## rpsI, Small ribosomal subunit protein uS9 in Helicobacter pylori [P66638]

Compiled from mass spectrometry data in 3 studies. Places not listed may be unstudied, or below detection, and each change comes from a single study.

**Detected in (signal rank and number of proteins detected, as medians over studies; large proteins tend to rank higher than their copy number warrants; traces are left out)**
cultured cells  rank 140 of 1100 (3 studies, 73 to 160)

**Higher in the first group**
trypsin shaving vs no trypsin, 10 min, unfixed cells — shaving supernatant of live Helicobacter pylori strain J99 cells — 2.6-fold (n=4)
trypsin shaving vs no trypsin, 20 min, unfixed cells — shaving supernatant of live Helicobacter pylori strain J99 cells — 4.2-fold (n=4)
trypsin shaving vs no trypsin, 30 min, unfixed cells — shaving supernatant of live Helicobacter pylori strain J99 cells — 4.3-fold (n=4)